## Enniatin B

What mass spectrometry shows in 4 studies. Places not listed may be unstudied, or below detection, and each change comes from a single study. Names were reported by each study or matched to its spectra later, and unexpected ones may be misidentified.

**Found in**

  flour (Triticum durum): 1 study
  grain (Triticum durum): 1 study
  soil (microbial community): 1 study
  bread (food fermentation metagenome): 1 study